## psbB, Photosystem II CP47 reaction center protein, Oryza sativa

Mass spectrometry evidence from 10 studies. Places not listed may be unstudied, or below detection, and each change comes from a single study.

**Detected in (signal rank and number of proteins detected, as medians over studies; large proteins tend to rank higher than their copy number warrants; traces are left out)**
  shoot  no. 26 of 4300 (1 study)
  shoot (Oryza sativa with Rhizoctonia solani)  no. 26 of 4300 (1 study)
  leaf  no. 62 of 6200 (7 studies, 10 to 210)
  seedling  no. 210 of 4200 (1 study)
  seed  no. 2700 of 6000 (1 study)

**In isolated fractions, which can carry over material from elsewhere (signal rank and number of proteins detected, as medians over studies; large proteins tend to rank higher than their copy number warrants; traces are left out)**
  shoot, extracellular vesicles (Oryza sativa with Rhizoctonia solani)  no. 9 of 3300 (1 study)
  chloroplasts, membranes  no. 4 of 440 (1 study)
  shoot, extracellular vesicles  no. 18 of 3900 (1 study)

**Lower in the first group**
  leaves of greenhouse-grown Oryza sativa cv. Nipponbare plants; Schizotetranychus oryzae infestation vs control: 3.5-fold (n=3)

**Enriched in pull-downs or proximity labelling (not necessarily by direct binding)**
  pull-downs from native extracts of 2-week-old rice seedlings; pull-down from GPX1-overexpressing line vs wild type: 2.9-fold (n=3)

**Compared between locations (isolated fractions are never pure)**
  Oryza sativa; seed vs leaf: 34-fold lower (n=3)